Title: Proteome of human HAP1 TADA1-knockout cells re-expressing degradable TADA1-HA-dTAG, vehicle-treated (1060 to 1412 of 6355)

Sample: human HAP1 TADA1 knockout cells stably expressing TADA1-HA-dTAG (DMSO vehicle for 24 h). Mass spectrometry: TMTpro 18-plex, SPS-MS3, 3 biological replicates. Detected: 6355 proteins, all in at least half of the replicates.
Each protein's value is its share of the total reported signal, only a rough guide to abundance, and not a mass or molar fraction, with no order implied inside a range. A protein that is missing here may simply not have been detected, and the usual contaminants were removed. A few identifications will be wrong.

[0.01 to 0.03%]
Gene	Name
AASDHPPT	L-aminoadipate-semialdehyde dehydrogenase-phosphopantetheinyl transferase
AASS	Alpha-aminoadipic semialdehyde synthase, mitochondrial
ABCD3	ATP-binding cassette sub-family D member 3
ACAD9	Complex I assembly factor ACAD9, mitochondrial
ACOX1	Peroxisomal acyl-coenzyme A oxidase 1
ACSL3	Fatty acid CoA ligase Acsl3
AGPS	Alkyldihydroxyacetonephosphate synthase, peroxisomal
AK3	GTP:AMP phosphotransferase AK3, mitochondrial
ALDH3A2	Aldehyde dehydrogenase family 3 member A2
ALDH9A1	4-trimethylaminobutyraldehyde dehydrogenase
ANAPC1	Anaphase-promoting complex subunit 1
ANKFY1	Rabankyrin-5
ANXA7	Annexin A7
AP2A1	AP-2 complex subunit alpha-1
AP2A2	AP-2 complex subunit alpha-2
APIP	Methylthioribulose-1-phosphate dehydratase
APMAP	Adipocyte plasma membrane-associated protein
APRT	Adenine phosphoribosyltransferase
ARF4	ADP-ribosylation factor 4
ARHGDIA	Rho GDP-dissociation inhibitor 1
ARHGEF1	Rho guanine nucleotide exchange factor 1
ARMC6	Armadillo repeat-containing protein 6
ASH2L	Set1/Ash2 histone methyltransferase complex subunit ASH2
ASS1	Argininosuccinate synthase
ATP6V1B2	V-type proton ATPase subunit B, brain isoform
ATP6V1C1	V-type proton ATPase subunit C 1
ATXN2	Ataxin-2
BAG6	Large proline-rich protein BAG6
BANF1	Barrier-to-autointegration factor
BCAS2	Pre-mRNA-splicing factor SPF27
BCAT1	Branched-chain-amino-acid aminotransferase, cytosolic
BCCIP	BRCA2 and CDKN1A-interacting protein
BICD2	Protein bicaudal D homolog 2
BOD1L1	Biorientation of chromosomes in cell division protein 1-like 1
BUB1	Mitotic checkpoint serine/threonine-protein kinase BUB1
BUB3	Mitotic checkpoint protein BUB3
CALD1	Caldesmon
CAPN1	Calpain-1 catalytic subunit
CAPZB	F-actin-capping protein subunit beta
CAT	Catalase
CCDC47	PAT complex subunit CCDC47
CD2AP	CD2-associated protein
CDC27	Cell division cycle protein 27 homolog
CDC73	Parafibromin
CDV3	Protein CDV3 homolog
CEP170	Centrosomal protein of 170 kDa
CHAF1A	Chromatin assembly factor 1 subunit A
CHD1	Chromodomain-helicase-DNA-binding protein 1
CHD8	Chromodomain-helicase-DNA-binding protein 8
CLASP1	CLIP-associating protein 1
CMBL	Carboxymethylenebutenolidase homolog
CMTR1	Cap-specific mRNA (nucleoside-2'-O-)-methyltransferase 1
CNN2	Calponin-2
COPS3	COP9 signalosome complex subunit 3
COPS5	COP9 signalosome complex subunit 5
CORO7	Coronin-7
COX4I1	Cytochrome c oxidase subunit 4 isoform 1, mitochondrial
CPSF3	Cleavage and polyadenylation specificity factor subunit 3
CPT1A	Carnitine O-palmitoyltransferase 1, liver isoform
CPT2	Carnitine O-palmitoyltransferase 2, mitochondrial
CPVL	Probable serine carboxypeptidase CPVL
CRKL	Crk-like protein
CSNK2B	Casein kinase II subunit beta
CSTF3	Cleavage stimulation factor subunit 3
CTH	Cystathionine gamma-lyase
CTNNBL1	Beta-catenin-like protein 1
CTR9	RNA polymerase-associated protein CTR9 homolog
CUTA	Protein CutA
CWF19L1	CWF19-like protein 1
CYB5R3	NADH-cytochrome b5 reductase 3
CYFIP1	Cytoplasmic FMR1-interacting protein 1
DAZAP1	DAZ-associated protein 1
DCAF1	DDB1- and CUL4-associated factor 1
DCAF13	DDB1- and CUL4-associated factor 13
DCTN2	Dynactin subunit 2
DDX54	ATP-dependent RNA helicase DDX54
DHX37	Probable ATP-dependent RNA helicase DHX37
DIDO1	Death-inducer obliterator 1
DNAJC13	DnaJ homolog subfamily C member 13
DNAJC8	DnaJ homolog subfamily C member 8
DNAJC9	DnaJ homolog subfamily C member 9
DUT	Deoxyuridine 5'-triphosphate nucleotidohydrolase, mitochondrial
DYNC1LI2	Cytoplasmic dynein 1 light intermediate chain 2
EARS2	Nondiscriminating glutamyl-tRNA synthetase EARS2, mitochondrial
EDF1	Endothelial differentiation-related factor 1
EFL1	Elongation factor-like GTPase 1
EIF1AX/EIF1AY	Eukaryotic translation initiation factor 1A, X-chromosomal
EIF2AK2	Interferon-induced, double-stranded RNA-activated protein kinase
EIF2B3	Translation initiation factor eIF2B subunit gamma
EIF2B4	Translation initiation factor eIF2B subunit delta
ELOA	Elongin-A
ELOB	Elongin-B
EMG1	Ribosomal RNA small subunit methyltransferase NEP1
EPS15L1	Epidermal growth factor receptor substrate 15-like 1
ERC1	ELKS/Rab6-interacting/CAST family member 1
ESF1	ESF1 homolog
EXOSC9	Exosome complex component RRP45
FABP5	Fatty acid-binding protein 5
FAF1	FAS-associated factor 1
FAM120A	Constitutive coactivator of PPAR-gamma-like protein 1
FAM136A	Protein FAM136A
FAM98B	Protein FAM98B
FKBP3	Peptidyl-prolyl cis-trans isomerase FKBP3
FKBP9	Peptidyl-prolyl cis-trans isomerase FKBP9
FLOT1	Flotillin-1
FLOT2	Flotillin-2
GATAD2A	Transcriptional repressor p66-alpha
GATD3	Glutamine amidotransferase-like class 1 domain-containing protein 3, mitochondrial
GEMIN4	Gem-associated protein 4
GLYR1	Cytokine-like nuclear factor N-PAC
GNL2	Nucleolar GTP-binding protein 2
GOPC	Golgi-associated PDZ and coiled-coil motif-containing protein
GPKOW	G-patch domain and KOW motifs-containing protein
GSS	Glutathione synthetase
GTF2E2	Transcription initiation factor IIE subunit beta
GTF2F1	General transcription factor IIF subunit 1
GTF2F2	General transcription factor IIF subunit 2
GTF3C3	General transcription factor 3C polypeptide 3
H2AZ2/H2AZ1	Histone H2A.V
HDGFL2	Hepatoma-derived growth factor-related protein 2
HIBCH	3-hydroxyisobutyryl-CoA hydrolase, mitochondrial
HIP1	Huntingtin-interacting protein 1
HMGA1	High mobility group protein HMG-I/HMG-Y
HMOX2	Heme oxygenase 2
HNRNPH3	Heterogeneous nuclear ribonucleoprotein H3
HSD17B12	Very-long-chain 3-oxoacyl-CoA reductase
HSDL2	Hydroxysteroid dehydrogenase-like protein 2
IDI1	Isopentenyl-diphosphate Delta-isomerase 1
IGF2BP2	Insulin-like growth factor 2 mRNA-binding protein 2
INTS3	Integrator complex subunit 3
IPO11	Importin-11
JPT2	Jupiter microtubule associated homolog 2
KIAA1671	Uncharacterized protein KIAA1671
KIF15	Kinesin-like protein KIF15
KIF22	Kinesin-like protein KIF22
KIFBP	KIF-binding protein
KPNA3	Importin subunit alpha-4
L1RE1	LINE-1 retrotransposable element ORF1 protein
LARP4B	La-related protein 4B
LAS1L	Ribosomal biogenesis protein LAS1L
LIG1	DNA ligase 1
LIG3	DNA ligase 3
LMO7	LIM domain only protein 7
LPCAT1	Lysophosphatidylcholine acyltransferase 1
LRRFIP1	Leucine-rich repeat flightless-interacting protein 1
LSG1	Large subunit GTPase 1 homolog
LSM4	U6 snRNA-associated Sm-like protein LSm4
LSS	Lanosterol synthase
LUC7L2	Putative RNA-binding protein Luc7-like 2
MAGOHB/MAGOH	Protein mago nashi homolog 2
MAPK1	Mitogen-activated protein kinase 1
MAT2B	Methionine adenosyltransferase 2 subunit beta
MCMBP	Mini-chromosome maintenance complex-binding protein
ME1	NADP-dependent malic enzyme
MIPEP	Mitochondrial intermediate peptidase
MOV10	Helicase MOV-10
MPHOSPH10	U3 small nucleolar ribonucleoprotein protein MPP10
MRPS27	Small ribosomal subunit protein mS27
MTA1	Metastasis-associated protein MTA1
MTPAP	Poly(A) RNA polymerase, mitochondrial
MYL6	Myosin light polypeptide 6
MYO6	Unconventional myosin-VI
NACA	Nascent polypeptide-associated complex subunit alpha, muscle-specific form
NCAPD3	Condensin-2 complex subunit D3
NDC80	Kinetochore protein NDC80 homolog
NDUFS1	NADH-ubiquinone oxidoreductase 75 kDa subunit, mitochondrial
NDUFS2	NADH dehydrogenase [ubiquinone] iron-sulfur protein 2, mitochondrial
NHLRC2	NHL repeat-containing protein 2
NIBAN2	Protein Niban 2
NKRF	NF-kappa-B-repressing factor
NME2	Nucleoside diphosphate kinase B
NMT1	Glycylpeptide N-tetradecanoyltransferase 1
NOC4L	Nucleolar complex protein 4 homolog
NOL8	Nucleolar protein 8
NOP16	Nucleolar protein 16
NPLOC4	Nuclear protein localization protein 4 homolog
NSD2	Histone-lysine N-methyltransferase NSD2
NSDHL	Sterol-4-alpha-carboxylate 3-dehydrogenase, decarboxylating
NSFL1C	NSFL1 cofactor p47
NSRP1	Nuclear speckle splicing regulatory protein 1
NUCKS1	Nuclear ubiquitous casein and cyclin-dependent kinase substrate 1
NUDT5	ADP-sugar pyrophosphatase
NUFIP2	FMR1-interacting protein NUFIP2
NUTF2	Nuclear transport factor 2
NVL	Nuclear valosin-containing protein-like
NXF1	Nuclear RNA export factor 1
NXN	Nucleoredoxin
OAT	Ornithine aminotransferase, mitochondrial
OGFOD1	Prolyl 3-hydroxylase OGFOD1
ORC3	Origin recognition complex subunit 3
OXSR1	Serine/threonine-protein kinase OSR1
PACSIN2	Protein kinase C and casein kinase substrate in neurons protein 2
PAF1	RNA polymerase II-associated factor 1 homolog
PAFAH1B2	Platelet-activating factor acetylhydrolase IB subunit alpha2
PAIP1	Polyadenylate-binding protein-interacting protein 1
PAK1IP1	p21-activated protein kinase-interacting protein 1
PARN	Poly(A)-specific ribonuclease PARN
PCID2	PCI domain-containing protein 2
PCMT1	Protein-L-isoaspartate(D-aspartate) O-methyltransferase
PDAP1	28 kDa heat- and acid-stable phosphoprotein
PDCD5	Programmed cell death protein 5
PDLIM5	PDZ and LIM domain protein 5
PDS5B	Sister chromatid cohesion protein PDS5 homolog B
PELP1	Proline-, glutamic acid- and leucine-rich protein 1
PFDN2	Prefoldin subunit 2
PICALM	Phosphatidylinositol-binding clathrin assembly protein
PLOD1	Procollagen-lysine,2-oxoglutarate 5-dioxygenase 1
POGZ	Pogo transposable element with ZNF domain
POLA1	DNA polymerase alpha catalytic subunit
POLDIP2	Polymerase delta-interacting protein 2
POLR1B	DNA-directed RNA polymerase I subunit RPA2
POLR3A	DNA-directed RNA polymerase III subunit RPC1
PPAN	Suppressor of SWI4 1 homolog
PPIF	Peptidyl-prolyl cis-trans isomerase F, mitochondrial
PPIG	Peptidyl-prolyl cis-trans isomerase G
PPIH	Peptidyl-prolyl cis-trans isomerase H
PRC1	Protein regulator of cytokinesis 1
PRDX4	Peroxiredoxin-4
PRIM2	DNA primase large subunit
PRMT3	Protein arginine N-methyltransferase 3
PRPF4	U4/U6 small nuclear ribonucleoprotein Prp4
PSAP	Prosaposin
PSMB2	Proteasome subunit beta type-2
PSMB5	Proteasome subunit beta type-5
PSMB7	Proteasome subunit beta type-7
PSMD4	26S proteasome non-ATPase regulatory subunit 4
PSMD7	26S proteasome non-ATPase regulatory subunit 7
PSME2	Proteasome activator complex subunit 2
PTGES2	Prostaglandin E synthase 2
PTPA	Serine/threonine-protein phosphatase 2A activator
PTPN1	Tyrosine-protein phosphatase non-receptor type 1
PWP2	Periodic tryptophan protein 2 homolog
PYCR1	Pyrroline-5-carboxylate reductase 1, mitochondrial
QKI	KH domain-containing RNA-binding protein QKI
RAB10	Ras-related protein Rab-10
RAB14	Ras-related protein Rab-14
RAB3GAP1	Rab3 GTPase-activating protein catalytic subunit
RABEP1	Rab GTPase-binding effector protein 1
RAC1/RAC3/RAC2	Ras-related C3 botulinum toxin substrate 1
RAD21	Double-strand-break repair protein rad21 homolog
RAE1	mRNA export factor RAE1
RAI14	Ankycorbin
RB1	Retinoblastoma-associated protein
RBM10	RNA-binding protein 10
RBM15	RNA-binding protein 15
RBM19	Probable RNA-binding protein 19
RFC3	Replication factor C subunit 3
RFC5	Replication factor C subunit 5
RHOA	Transforming protein RhoA
RNMT	mRNA cap guanine-N(7) methyltransferase
RPAP3	RNA polymerase II-associated protein 3
RPL29	Large ribosomal subunit protein eL29
RPL36	Large ribosomal subunit protein eL36
RPL37A	Large ribosomal subunit protein eL43
RPP30	Ribonuclease P protein subunit p30
RPRD2	Regulation of nuclear pre-mRNA domain-containing protein 2
RPS20	Small ribosomal subunit protein uS10
RPS26/RPS26P11	Small ribosomal subunit protein eS26
RRP1	Ribosomal RNA processing protein 1 homolog A
RRP9	U3 small nucleolar RNA-interacting protein 2
RRS1	Ribosome biogenesis regulatory protein homolog
RSF1	Remodeling and spacing factor 1
RTN4	Reticulon-4
SAFB2	Scaffold attachment factor B2
SARNP	SAP domain-containing ribonucleoprotein
SBNO1	Protein strawberry notch homolog 1
SCAF4	SR-related and CTD-associated factor 4
SCP2	Sterol carrier protein 2
SCRN1	Secernin-1
SCYL1	N-terminal kinase-like protein
SDHB	Succinate dehydrogenase [ubiquinone] iron-sulfur subunit, mitochondrial
SEC16A	Protein transport protein Sec16A
SEC23IP	SEC23-interacting protein
SEC24C	Protein transport protein Sec24C
SEH1L	Nucleoporin SEH1
SERPINB6	Serpin B6
SF3A2	Splicing factor 3A subunit 2
SF3B4	Splicing factor 3B subunit 4
SF3B6	Splicing factor 3B subunit 6
SH3GL1	Endophilin-A2
SH3PXD2B	SH3 and PX domain-containing protein 2B
SIRT1	NAD-dependent protein deacetylase sirtuin-1
SLC1A5	Neutral amino acid transporter B(0)
SLC25A11	Mitochondrial 2-oxoglutarate/malate carrier protein
SLC4A1AP	Kanadaptin
SLFN11	Schlafen family member 11
SLK	STE20-like serine/threonine-protein kinase
SMC5	Structural maintenance of chromosomes protein 5
SMC6	Structural maintenance of chromosomes protein 6
SNW1	SNW domain-containing protein 1
SNX2	Sorting nexin-2
SOD1	Superoxide dismutase [Cu-Zn]
SPAG5	Sperm-associated antigen 5
SPAG9	C-Jun-amino-terminal kinase-interacting protein 4
SPCS2	Signal peptidase complex subunit 2
SPTBN2	Spectrin beta chain, non-erythrocytic 2
SRP9	Signal recognition particle 9 kDa protein
SRSF11	Serine/arginine-rich splicing factor 11
SRSF7	Serine/arginine-rich splicing factor 7
SRSF9	Serine/arginine-rich splicing factor 9
SSBP1	Single-stranded DNA-binding protein, mitochondrial
STAT3	Signal transducer and activator of transcription 3
STT3B	Dolichyl-diphosphooligosaccharide--protein glycosyltransferase subunit STT3B
SUCLA2	Succinate--CoA ligase [ADP-forming] subunit beta, mitochondrial
SYAP1	Synapse-associated protein 1
SYNE2	Nesprin-2
TACC3	Transforming acidic coiled-coil-containing protein 3
TBRG4	FAST kinase domain-containing protein 4
TEX10	Testis-expressed protein 10
THOC1	THO complex subunit 1
THOC3	THO complex subunit 3
THUMPD1	THUMP domain-containing protein 1
TIMM50	Mitochondrial import inner membrane translocase subunit TIM50
TMED10	Transmembrane emp24 domain-containing protein 10
TMOD3	Tropomodulin-3
TMX1	Thioredoxin-related transmembrane protein 1
TNKS1BP1	182 kDa tankyrase-1-binding protein
TRMT1L	tRNA (guanine(27)-N(2))-dimethyltransferase
TRRAP	Transformation/transcription domain-associated protein
TSNAX	Translin-associated protein X
TSR1	Pre-rRNA-processing protein TSR1 homolog
TTC1	Tetratricopeptide repeat protein 1
TUBGCP2	Gamma-tubulin complex component 2
TXNL1	Thioredoxin-like protein 1
TYMS	Thymidylate synthase
U2AF1	Splicing factor U2AF 35 kDa subunit
UBA3	NEDD8-activating enzyme E1 catalytic subunit
UBE2I	SUMO-conjugating enzyme UBC9
UBE2L3/UBE2L5	Ubiquitin-conjugating enzyme E2 L3
UBE2S	Ubiquitin-conjugating enzyme E2 S
UBE2T	Ubiquitin-conjugating enzyme E2 T
UQCRC2	Cytochrome b-c1 complex subunit 2, mitochondrial
UQCRFS1/UQCRFS1P1	Cytochrome b-c1 complex subunit Rieske, mitochondrial
USP15	Ubiquitin carboxyl-terminal hydrolase 15
UTP15	U3 small nucleolar RNA-associated protein 15 homolog
UTP18	U3 small nucleolar RNA-associated protein 18 homolog
UTP6	U3 small nucleolar RNA-associated protein 6 homolog
VAPB	Vesicle-associated membrane protein-associated protein B/C
VIRMA	Protein virilizer homolog
VPS29	Vacuolar protein sorting-associated protein 29
WASHC5	WASH complex subunit 5
WBP11	WW domain-binding protein 11
WDR46	WD repeat-containing protein 46
XAB2	Pre-mRNA-splicing factor SYF1
XPNPEP1	Xaa-Pro aminopeptidase 1
XPO4	Exportin-4
XRN1	5'-3' exoribonuclease 1
YME1L1	ATP-dependent zinc metalloprotease YME1L1
YWHAG	14-3-3 protein gamma
ZC3H18	Zinc finger CCCH domain-containing protein 18
ZMPSTE24	CAAX prenyl protease 1 homolog
ZNF598	E3 ubiquitin-protein ligase ZNF598
ZNF622	Cytoplasmic 60S subunit biogenesis factor ZNF622